**2-heptyl-4(1H)-quinolone synthase subunit PqsB (pqsB) in Pseudomonas aeruginosa [Q9I4X2]**

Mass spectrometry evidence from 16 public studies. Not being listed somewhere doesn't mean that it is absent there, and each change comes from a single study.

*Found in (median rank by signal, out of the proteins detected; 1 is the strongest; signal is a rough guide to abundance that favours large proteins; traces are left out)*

• cultured cells; #310 of 2800 (12 studies, middle half 170 to 880)
• pellicle biofilm; #770 of 1800 (1 study)
• cultured cells (Pseudomonas aeruginosa with Pseudomonas phage phiKZ); #1900 of 3300 (1 study)

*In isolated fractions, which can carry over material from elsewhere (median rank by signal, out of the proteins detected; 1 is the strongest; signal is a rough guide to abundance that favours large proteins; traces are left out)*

• cultured cells, cell surface; #73 of 930 (1 study)
• cultured cells, membranes; #450 of 3600 (1 study)

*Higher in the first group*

• Pseudomonas aeruginosa UCBPP-PA14 cells in MOPS minimal medium | nutrient-replete growth vs 48 h nitrogen starvation | 4.2-fold (n=4)

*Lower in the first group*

• Pseudomonas aeruginosa cultured in LB medium to early stationary phase | oxaborole-resistant mutant 5 vs wild type | 2-fold (n=4)
• Pseudomonas aeruginosa cultured in LB medium to early stationary phase | oxaborole-resistant mutant 7 vs wild type | 2-fold (n=4)
• Pseudomonas aeruginosa cultured in LB medium to early stationary phase | oxaborole-resistant mutant 11 vs wild type | 2.1-fold (n=4)

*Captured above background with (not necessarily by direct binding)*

• probe-labelled, biotin-enriched proteins from Pseudomonas aeruginosa PAO1 cells | heme probe IW02 vs DMSO | 2.9-fold (n=4)